Metabolites identified in Pavona decussata coral extracts from control and heat-stressed colonies

Colonies of the stony coral Pavona decussata were kept in aquaria, and some were heated from 26 °C to 35 °C to induce bleaching, the loss of the symbiotic dinoflagellate algae that live in coral tissue. Metabolites were extracted from the coral and analysed by liquid chromatography with tandem mass spectrometry, and compounds were named by matching fragment spectra to reference libraries. This page pools control and heat-stressed samples.

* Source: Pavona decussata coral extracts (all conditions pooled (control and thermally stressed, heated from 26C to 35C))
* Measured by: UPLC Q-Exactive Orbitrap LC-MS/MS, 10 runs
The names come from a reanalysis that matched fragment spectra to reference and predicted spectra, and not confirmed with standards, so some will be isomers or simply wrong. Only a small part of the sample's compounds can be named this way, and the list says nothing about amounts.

Metabolite,Runs found in
5'-Methylthioadenosine,10/10
Agmatine,10/10
Aspartic acid,10/10
Cysteinolic acid,10/10
gamma-Glutamylglutamic acid,10/10
Glutamic acid,10/10
Methionine,10/10
Methionine sulfoxide,10/10
Tyrosine,10/10
Glutamine,9/10
Loliolide,8/10
"N6,N6,N6-Trimethyllysine",7/10
Pantothenic acid,6/10
Phosphocholine,6/10
Adenosine,5/10
2-Aminoethylphosphonic acid,4/10

Amino acids and sulfur metabolites are well represented among the identified compounds, including methionine, its oxidized form methionine sulfoxide and 5'-methylthioadenosine from the polyamine pathway, alongside agmatine. Cysteinolic acid and 2-aminoethylphosphonic acid are characteristic of marine invertebrates and algae, and loliolide forms from carotenoid breakdown, most likely in the algal symbionts. Because the holobiont was extracted whole, coral, algal and microbial metabolites cannot be told apart.